Rattus norvegicus Tpd52l1, TPD52 like 1

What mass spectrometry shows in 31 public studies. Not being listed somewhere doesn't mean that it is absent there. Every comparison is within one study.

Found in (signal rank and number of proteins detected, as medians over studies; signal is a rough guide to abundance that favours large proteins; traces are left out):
* cerebellum molecular layer  #1000 of 5100 (1 study)
* left atrium  #1200 of 5600 (1 study)
* right atrium  #1400 of 5700 (1 study)
* visual cortex  #980 of 1900 (1 study)
* medial amygdala  #1500 of 4500 (1 study)
* submandibular gland  #1500 of 4700 (1 study)
* heart  #1800 of 4500 (6 studies, 460 to 3900)
* cerebral cortex  #1700 of 3900 (1 study)
* medial prefrontal cortex  #2000 of 4500 (1 study)
* cerebellar white matter  #2100 of 4900 (1 study)
* Sertoli cells  #2000 of 4400 (1 study)
* nucleus accumbens  #2400 of 5900 (2 studies, 2300 to 2500)
* left ventricle  #2400 of 5400 (1 study)
* hippocampus  #2600 of 6200 (4 studies, 2000 to 4400)
* INS-1E cells  #3300 of 10000 (1 study)
* frontal cortex  #2400 of 4800 (1 study)
* prostate  #2200 of 3900 (1 study)
* right ventricle  #2700 of 5300 (1 study)
* heart left ventricle  #2200 of 3400 (1 study)
* neocortex  #2100 of 3300 (1 study)
* spermatocytes  #2500 of 4300 (1 study)
* INS-1 cells  #2700 of 5000 (1 study)
* PC12 cells  #2500 of 3900 (1 study)
* neurointermediate lobe of pituitary  #3900 of 7400 (2 studies, 3700 to 4100)
* cardiomyocytes  #3800 of 5500 (1 study)
* spinal cord  #4200 of 6700 (2 studies, 4100 to 4300)
* heart primordium  #4800 of 7200 (1 study)

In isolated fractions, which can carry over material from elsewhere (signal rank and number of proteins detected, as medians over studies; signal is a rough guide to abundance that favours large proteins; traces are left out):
* brain, synaptic vesicles  #420 of 3200 (1 study)
* INS-1E cells, cytoplasm  #1900 of 6800 (1 study)

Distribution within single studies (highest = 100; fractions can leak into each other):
* left atrium 100, right atrium 74, left ventricle 26, right ventricle 23
* fractions of INS-1E cells: cytoplasm 100, whole 47, membranes 22, nucleus 13

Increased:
* hippocampus of 8.5-month-old male rats; NHE6 knockout vs wild type: 1.6× (n=7)

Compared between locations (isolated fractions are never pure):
* Rattus norvegicus INS-1E cells; cytoplasm vs total lysate: 1.6× higher (n=3)
* Rattus norvegicus INS-1E cells; membrane fraction vs total lysate: 2.4× lower (n=3)
* Rattus norvegicus INS-1E cells; nucleus vs total lysate: 3.8× lower (n=3)
* heart tissue of rats; left atrium vs left ventricle: 3.4× higher (n=3)
* heart tissue of rats; right atrium vs right ventricle: 3.3× higher (n=3)